## TIM22-3, Mitochondrial import inner membrane translocase subunit TIM22-3 in Arabidopsis thaliana

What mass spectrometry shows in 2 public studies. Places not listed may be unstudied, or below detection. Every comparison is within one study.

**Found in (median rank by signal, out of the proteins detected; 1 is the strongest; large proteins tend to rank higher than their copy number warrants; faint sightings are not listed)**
* whole plant — no. 4400 of 10000 (1 study)
* cell suspension culture — no. 3200 of 4800 (1 study)

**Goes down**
* light-grown vs dark-grown — Arabidopsis thaliana cell suspension cultures — 1.6× (n=4)